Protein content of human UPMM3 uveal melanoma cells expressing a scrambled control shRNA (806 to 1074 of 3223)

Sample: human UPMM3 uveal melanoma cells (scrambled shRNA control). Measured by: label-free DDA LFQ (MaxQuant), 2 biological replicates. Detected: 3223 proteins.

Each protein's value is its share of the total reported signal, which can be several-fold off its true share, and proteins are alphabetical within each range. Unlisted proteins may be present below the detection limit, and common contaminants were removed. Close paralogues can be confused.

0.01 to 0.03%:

| gene name | accession | description |
| --- | --- | --- |
| ABCC1 | P33527 | Multidrug resistance-associated protein 1 |
| ABHD14B | Q96IU4 | Putative protein-lysine deacylase ABHD14B |
| ACO1 | P21399 | Cytoplasmic aconitate hydratase |
| ACY1 | Q03154 | Aminoacylase-1 |
| ADSL | P30566 | Adenylosuccinate lyase |
| AGPS | O00116 | Alkyldihydroxyacetonephosphate synthase, peroxisomal |
| AIMP2 | Q13155 | Aminoacyl tRNA synthase complex-interacting multifunctional protein 2 |
| AK4 | P27144 | Adenylate kinase 4, mitochondrial |
| ALDH16A1 | Q8IZ83 | Aldehyde dehydrogenase family 16 member A1 |
| ALYREF | Q86V81 | THO complex subunit 4 |
| AMDHD2 | Q9Y303 | N-acetylglucosamine-6-phosphate deacetylase |
| AP1B1 | Q10567 | AP-1 complex subunit beta-1 |
| AP2A2 | O94973 | AP-2 complex subunit alpha-2 |
| AP2M1 | Q96CW1 | AP-2 complex subunit mu |
| ARFGEF2 | Q9Y6D5 | Brefeldin A-inhibited guanine nucleotide-exchange protein 2 |
| ATL3 | Q6DD88 | Atlastin-3 |
| ATP13A1 | Q9HD20 | Endoplasmic reticulum transmembrane helix translocase |
| ATP5MG | O75964 | ATP synthase F(0) complex subunit g, mitochondrial |
| ATP5PD | O75947 | ATP synthase peripheral stalk subunit d, mitochondrial |
| ATP6V0A1 | Q93050 | V-type proton ATPase 116 kDa subunit a 1 |
| ATP6V1C1 | P21283 | V-type proton ATPase subunit C 1 |
| ATP6V1H | Q9UI12 | V-type proton ATPase subunit H |
| BCAT2 | O15382 | Branched-chain-amino-acid aminotransferase, mitochondrial |
| BCL2L13 | Q9BXK5 | Bcl-2-like protein 13 |
| BLVRA | P53004 | Biliverdin reductase A |
| CALD1 | E7EX44 | Caldesmon 1 |
| CALM3/CALM2/CALM1 | P0DP25 | Calmodulin-3 |
| CAPZA2 | P47755 | F-actin-capping protein subunit alpha-2 |
| CDC42BPB | Q9Y5S2 | Serine/threonine-protein kinase MRCK beta |
| CDH1 | P12830 | Cadherin-1 |
| CLCN7 | P51798 | H(+)/Cl(-) exchange transporter 7 |
| CLINT1 | Q14677 | Clathrin interactor 1 |
| CMPK1 | P30085 | UMP-CMP kinase |
| CNOT1 | A5YKK6 | CCR4-NOT transcription complex subunit 1 |
| COX4I1 | P13073 | Cytochrome c oxidase subunit 4 isoform 1, mitochondrial |
| CRYZ | Q08257 | Quinone oxidoreductase |
| CSNK2A1/CSNK2A3 | P68400 | Casein kinase II subunit alpha |
| CTSB | P07858 | Cathepsin B |
| CYB5R1 | Q9UHQ9 | NADH-cytochrome b5 reductase 1 |
| CYCS | P99999 | Cytochrome c |
| DARS2 | Q6PI48 | Aspartate--tRNA ligase, mitochondrial |
| DAZAP1 | Q96EP5 | DAZ-associated protein 1 |
| DBN1 | Q16643 | Drebrin |
| DCPS | Q96C86 | m7GpppX diphosphatase |
| DDX42 | Q86XP3 | ATP-dependent RNA helicase DDX42 |
| DEK | P35659 | Protein DEK |
| DNAJC3 | Q13217 | DnaJ homolog subfamily C member 3 |
| DPP7 | Q9UHL4 | Dipeptidyl peptidase 2 |
| DYNC1LI1 | Q9Y6G9 | Cytoplasmic dynein 1 light intermediate chain 1 |
| EIF2A | Q9BY44 | Eukaryotic translation initiation factor 2A |
| EIF2S2 | P20042 | Eukaryotic translation initiation factor 2 subunit 2 |
| EIF3E | P60228 | Eukaryotic translation initiation factor 3 subunit E |
| EIF3F | O00303 | Eukaryotic translation initiation factor 3 subunit F |
| EIF3G | O75821 | Eukaryotic translation initiation factor 3 subunit G |
| EIF3H | O15372 | Eukaryotic translation initiation factor 3 subunit H |
| EIF4A3 | P38919 | Eukaryotic initiation factor 4A-III |
| EMC1 | Q8N766 | ER membrane protein complex subunit 1 |
| EPHA2 | P29317 | Ephrin type-A receptor 2 |
| EPHX1 | P07099 | Epoxide hydrolase 1 |
| EZR | P15311 | Ezrin |
| FAF2 | Q96CS3 | FAS-associated factor 2 |
| FECH | P22830 | Ferrochelatase, mitochondrial |
| FEN1 | P39748 | Flap endonuclease 1 |
| FKBP9 | O95302 | Peptidyl-prolyl cis-trans isomerase FKBP9 |
| FXR1 | P51114 | RNA-binding protein FXR1 |
| G6PD | P11413 | Glucose-6-phosphate 1-dehydrogenase |
| GAA | P10253 | Lysosomal alpha-glucosidase |
| GAPVD1 | Q14C86 | GTPase-activating protein and VPS9 domain-containing protein 1 |
| GBA1 | P04062 | Lysosomal acid glucosylceramidase |
| GBF1 | Q92538 | Golgi-specific brefeldin A-resistance guanine nucleotide exchange factor 1 |
| GET3 | O43681 | ATPase GET3 |
| GFUS | Q13630 | GDP-L-fucose synthase |
| GNAS | P63092 | Guanine nucleotide-binding protein G(s) subunit alpha isoforms short |
| GNL1 | P36915 | Guanine nucleotide-binding protein-like 1 |
| GOLGA2 | Q08379 | Golgin subfamily A member 2 |
| GSTK1 | Q9Y2Q3 | Glutathione S-transferase kappa 1 |
| H2AC6/H2AC25/H2AC4 | Q93077 | Histone H2A type 1-C |
| H2AZ2/H2AZ1 | Q71UI9 | Histone H2A.V |
| H6PD | O95479 | GDH/6PGL endoplasmic bifunctional protein |
| HAGH | Q16775 | Hydroxyacylglutathione hydrolase, mitochondrial |
| HCFC1 | P51610 | Host cell factor 1 |
| HDHD5 | Q9BXW7 | Haloacid dehalogenase-like hydrolase domain-containing 5 |
| HIBADH | P31937 | 3-hydroxyisobutyrate dehydrogenase, mitochondrial |
| HIP1R | O75146 | Huntingtin-interacting protein 1-related protein |
| HK2 | P52789 | Hexokinase-2 |
| HM13 | Q8TCT9 | Signal peptide peptidase |
| HSP90AB2P | Q58FF8 | Putative heat shock protein HSP 90-beta 2 |
| IDH3A | P50213 | Isocitrate dehydrogenase [NAD] subunit alpha, mitochondrial |
| ISOC2 | Q96AB3 | Isochorismatase domain-containing protein 2 |
| KATNAL2 | Q8IYT4 | Katanin p60 ATPase-containing subunit A-like 2 |
| KHDRBS1 | Q07666 | KH domain-containing, RNA-binding, signal transduction-associated protein 1 |
| LASP1 | Q14847 | LIM and SH3 domain protein 1 |
| LPP | Q93052 | Lipoma-preferred partner |
| LRPAP1 | P30533 | Alpha-2-macroglobulin receptor-associated protein |
| LUC7L2 | Q9Y383 | Putative RNA-binding protein Luc7-like 2 |
| LYPLA1 | O75608 | Acyl-protein thioesterase 1 |
| M0QYT0 | M0QYT0 | RRM domain-containing protein |
| MAT2A | P31153 | S-adenosylmethionine synthase isoform type-2 |
| MMS19 | Q96T76 | MMS19 nucleotide excision repair protein homolog |
| MOV10 | Q9HCE1 | Helicase MOV-10 |
| MSH2 | P43246 | DNA mismatch repair protein Msh2 |
| MTA2 | O94776 | Metastasis-associated protein MTA2 |
| MTPN | P58546 | Myotrophin |
| MYBBP1A | Q9BQG0 | Myb-binding protein 1A |
| MYL12A/MYL12B | P19105 | Myosin regulatory light chain 12A |
| MYO10 | Q9HD67 | Unconventional myosin-X |
| NAP1L1 | P55209 | Nucleosome assembly protein 1-like 1 |
| NAXE | Q8NCW5 | NAD(P)H-hydrate epimerase |
| NDRG1 | Q92597 | Protein NDRG1 |
| NDUFS2 | O75306 | NADH dehydrogenase [ubiquinone] iron-sulfur protein 2, mitochondrial |
| NFS1 | Q9Y697 | Cysteine desulfurase |
| NHLRC2 | Q8NBF2 | NHL repeat-containing protein 2 |
| NIPSNAP1 | Q9BPW8 | Protein NipSnap homolog 1 |
| NIPSNAP2 | O75323 | Protein NipSnap homolog 2 |
| NIT2 | Q9NQR4 | Omega-amidase NIT2 |
| NMT1 | P30419 | Glycylpeptide N-tetradecanoyltransferase 1 |
| NOP2 | P46087 | 28S rRNA (cytosine(4447)-C(5))-methyltransferase |
| NOP58 | Q9Y2X3 | Nucleolar protein 58 |
| NPLOC4 | Q8TAT6 | Nuclear protein localization protein 4 homolog |
| NUP205 | Q92621 | Nuclear pore complex protein Nup205 |
| NUP93 | Q8N1F7 | Nuclear pore complex protein Nup93 |
| PACS1 | Q6VY07 | Phosphofurin acidic cluster sorting protein 1 |
| PANK4 | Q9NVE7 | 4'-phosphopantetheine phosphatase |
| PDE4D | Q08499 | 3',5'-cyclic-AMP phosphodiesterase 4D |
| PDS5A | Q29RF7 | Sister chromatid cohesion protein PDS5 homolog A |
| PIGS | Q96S52 | GPI-anchor transamidase component PIGS |
| POLR2B | P30876 | DNA-directed RNA polymerase II subunit RPB2 |
| POP1 | Q99575 | Ribonucleases P/MRP protein subunit POP1 |
| PPP2CA | P67775 | Serine/threonine-protein phosphatase 2A catalytic subunit alpha isoform |
| PPP2R5D | Q14738 | Serine/threonine-protein phosphatase 2A 56 kDa regulatory subunit delta isoform |
| PPP2R5E | Q16537 | Serine/threonine-protein phosphatase 2A 56 kDa regulatory subunit epsilon isoform |
| PRDX1 | Q06830 | Peroxiredoxin-1 |
| PRKAR2A | P13861 | cAMP-dependent protein kinase type II-alpha regulatory subunit |
| PRPF6 | O94906 | Pre-mRNA-processing factor 6 |
| PRPS2 | P11908 | Ribose-phosphate pyrophosphokinase 2 |
| PSMA2 | P25787 | Proteasome subunit alpha type-2 |
| PSMA4 | P25789 | Proteasome subunit alpha type-4 |
| PSMB1 | P20618 | Proteasome subunit beta type-1 |
| PSMB2 | P49721 | Proteasome subunit beta type-2 |
| PSMB5 | P28074 | Proteasome subunit beta type-5 |
| PSMB6 | P28072 | Proteasome subunit beta type-6 |
| PSMD13 | Q9UNM6 | 26S proteasome non-ATPase regulatory subunit 13 |
| PSMD4 | P55036 | 26S proteasome non-ATPase regulatory subunit 4 |
| PTGES3 | Q15185 | Prostaglandin E synthase 3 |
| PTK7 | Q13308 | Inactive tyrosine-protein kinase 7 |
| PTPN23 | Q9H3S7 | Tyrosine-protein phosphatase non-receptor type 23 |
| RAB1B | Q9H0U4 | Ras-related protein Rab-1B |
| RAB3GAP1 | Q15042 | Rab3 GTPase-activating protein catalytic subunit |
| RAB3GAP2 | Q9H2M9 | Rab3 GTPase-activating protein non-catalytic subunit |
| RAB5C | P51148 | Ras-related protein Rab-5C |
| RAC1 | P63000 | Ras-related C3 botulinum toxin substrate 1 |
| RAD23B | P54727 | UV excision repair protein RAD23 homolog B |
| RANBP1 | P43487 | Ran-specific GTPase-activating protein |
| RANGAP1 | P46060 | Ran GTPase-activating protein 1 |
| RASAL2 | Q9UJF2 | Ras GTPase-activating protein nGAP |
| RBBP7 | Q16576 | Histone-binding protein RBBP7 |
| RBM14 | Q96PK6 | RNA-binding protein 14 |
| RBM25 | P49756 | RNA-binding protein 25 |
| RBM39 | Q14498 | RNA-binding protein 39 |
| RHOA | P61586 | Transforming protein RhoA |
| RHOT2 | Q8IXI1 | Mitochondrial Rho GTPase 2 |
| RPL13A | P40429 | Large ribosomal subunit protein uL13 |
| RPL17 | P18621 | Large ribosomal subunit protein uL22 |
| RPL21 | P46778 | Large ribosomal subunit protein eL21 |
| RPL23 | P62829 | Large ribosomal subunit protein uL14 |
| RPL28 | P46779 | Large ribosomal subunit protein eL28 |
| RPLP1 | P05386 | Large ribosomal subunit protein P1 |
| RPLP2 | P05387 | Large ribosomal subunit protein P2 |
| RPS10 | A0A1W2PQS6 |  |
| RPS13 | P62277 | Small ribosomal subunit protein uS15 |
| RPS25 | P62851 | Small ribosomal subunit protein eS25 |
| RPS6KA3 | P51812 | Ribosomal protein S6 kinase alpha-3 |
| RRP12 | Q5JTH9 | RRP12-like protein |
| RTN4 | Q9NQC3 | Reticulon-4 |
| S100A1 | P23297 | Protein S100-A1 |
| SAMM50 | Q9Y512 | Sorting and assembly machinery component 50 homolog |
| SCARB1 | B7ZKQ9 | Scavenger receptor class B member 1 |
| SCARB2 | Q14108 | Lysosome membrane protein 2 |
| SCFD1 | Q8WVM8 | Sec1 family domain-containing protein 1 |
| SCRIB | Q14160 | Protein scribble homolog |
| SDHB | P21912 | Succinate dehydrogenase [ubiquinone] iron-sulfur subunit, mitochondrial |
| SEC22B | O75396 | Vesicle-trafficking protein SEC22b |
| SEC61A1 | P61619 | Protein transport protein Sec61 subunit alpha isoform 1 |
| SEPTIN10 | Q9P0V9 | Septin-10 |
| SF1 | Q15637 | Splicing factor 1 |
| SF3A3 | Q12874 | Splicing factor 3A subunit 3 |
| SFXN3 | Q9BWM7 | Sideroflexin-3 |
| SKIC2 | Q15477 | Superkiller complex protein 2 |
| SLC25A4 | P12235 | ADP/ATP translocase 1 |
| SLC7A8 | Q9UHI5 | Large neutral amino acids transporter small subunit 2 |
| SMARCA5 | O60264 | SWI/SNF-related matrix-associated actin-dependent regulator of chromatin subfamily A member 5 |
| SMARCC1 | Q92922 | SWI/SNF complex subunit SMARCC1 |
| SMC4 | Q9NTJ3 | Structural maintenance of chromosomes protein 4 |
| SORT1 | Q99523 | Sortilin |
| SPR | P35270 | Sepiapterin reductase |
| SQLE | Q14534 | Squalene monooxygenase |
| SRSF1 | Q07955 | Serine/arginine-rich splicing factor 1 |
| SRSF2 | Q01130 | Serine/arginine-rich splicing factor 2 |
| SRSF7 | Q16629 | Serine/arginine-rich splicing factor 7 |
| STAT1 | P42224 | Signal transducer and activator of transcription 1-alpha/beta |
| STK10 | O94804 | Serine/threonine-protein kinase 10 |
| STT3A | P46977 | Dolichyl-diphosphooligosaccharide--protein glycosyltransferase subunit STT3A |
| TBRG4 | Q969Z0 | FAST kinase domain-containing protein 4 |
| TCEA1 | P23193 | Transcription elongation factor A protein 1 |
| THOP1 | P52888 | Thimet oligopeptidase |
| TIGAR | Q9NQ88 | Fructose-2,6-bisphosphatase TIGAR |
| TM9SF4 | Q92544 | Transmembrane 9 superfamily member 4 |
| TMED9 | Q9BVK6 | Transmembrane emp24 domain-containing protein 9 |
| TMEM33 | P57088 | Transmembrane protein 33 |
| TMEM43 | Q9BTV4 | Transmembrane protein 43 |
| TOR1AIP1 | Q5JTV8 | Torsin-1A-interacting protein 1 |
| TPD52 | P55327 | Tumor protein D52 |
| TPT1 | P13693 | Translationally-controlled tumor protein |
| TRIP6 | Q15654 | Thyroid receptor-interacting protein 6 |
| TUBB6 | Q9BUF5 | Tubulin beta-6 chain |
| TWF1 | Q12792 | Twinfilin-1 |
| TWF2 | Q6IBS0 | Twinfilin-2 |
| TXLNA | P40222 | Alpha-taxilin |
| TXN | P10599 | Thioredoxin |
| U2AF2 | P26368 | Splicing factor U2AF 65 kDa subunit |
| UBE4B | O95155 | Ubiquitin conjugation factor E4 B |
| UNC45A | Q9H3U1 | Protein unc-45 homolog A |
| UTRN | P46939 | Utrophin |
| VARS2 | Q5ST30 | Valine--tRNA ligase, mitochondrial |
| VDAC3 | Q9Y277 | Non-selective voltage-gated ion channel VDAC3 |
| VPS13C | Q709C8 | Intermembrane lipid transfer protein VPS13C |
| WASHC5 | Q12768 | WASH complex subunit 5 |
| XPOT | O43592 | Exportin-T |
| YWHAH | Q04917 | 14-3-3 protein eta |

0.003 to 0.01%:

| gene | accession | name |
| --- | --- | --- |
| ACBD3 | Q9H3P7 | Golgi resident protein GCP60 |
| ANKFY1 | Q9P2R3 | Rabankyrin-5 |
| B4DLN1 | B4DLN1 | Mitochondrial dicarboxylate carrier |
| CBR3 | O75828 | Carbonyl reductase [NADPH] 3 |
| CD2AP | Q9Y5K6 | CD2-associated protein |
| CPPED1 | Q9BRF8 | Serine/threonine-protein phosphatase CPPED1 |
| CPSF6 | Q16630 | Cleavage and polyadenylation specificity factor subunit 6 |
| DHRS7 | Q9Y394 | Dehydrogenase/reductase SDR family member 7 |
| DHX30 | Q7L2E3 | ATP-dependent RNA helicase DHX30 |
| DNPEP | Q9ULA0 | Aspartyl aminopeptidase |
| EFHD1 | Q9BUP0 | EF-hand domain-containing protein D1 |
| EHD1 | Q9H4M9 | EH domain-containing protein 1 |
| EPS15L1 | Q9UBC2 | Epidermal growth factor receptor substrate 15-like 1 |
| ERMP1 | Q7Z2K6 | Endoplasmic reticulum metallopeptidase 1 |
| FLOT1 | O75955 | Flotillin-1 |
| GEMIN5 | Q8TEQ6 | Gem-associated protein 5 |
| HACD3 | Q9P035 | Very-long-chain (3R)-3-hydroxyacyl-CoA dehydratase 3 |
| HTT | P42858 | Huntingtin |
| LACTB2 | Q53H82 | Endoribonuclease LACTB2 |
| MT-CO2 | P00403 | Cytochrome c oxidase subunit 2 |
| MTOR | P42345 | Serine/threonine-protein kinase mTOR |
| NCSTN | Q92542 | Nicastrin |
| PPM1F | P49593 | Protein phosphatase 1F |
| PREP | P48147 | Prolyl endopeptidase |
| RAB10 | P61026 | Ras-related protein Rab-10 |
| ROCK1 | Q13464 | Rho-associated protein kinase 1 |
| RPL24 | P83731 | Large ribosomal subunit protein eL24 |
| RPS15 | P62841 | Small ribosomal subunit protein uS19 |
| RPS23 | P62266 | Small ribosomal subunit protein uS12 |
| RRM1 | P23921 | Ribonucleoside-diphosphate reductase large subunit |
| S100A11 | P31949 | Protein S100-A11 |
| SMARCC2 | Q8TAQ2 | SWI/SNF complex subunit SMARCC2 |
| SNRNP70 | P08621 | U1 small nuclear ribonucleoprotein 70 kDa |
| SNX1 | Q13596 | Sorting nexin-1 |
| STXBP2 | Q15833 | Syntaxin-binding protein 2 |
| TMED7 | Q9Y3B3 | Transmembrane emp24 domain-containing protein 7 |
| TMPO | P42166 | Lamina-associated polypeptide 2, isoform alpha |
| TRIO | O75962 | Triple functional domain protein |
| UROD | P06132 | Uroporphyrinogen decarboxylase |
| VCPIP1 | Q96JH7 | Deubiquitinating protein VCPIP1 |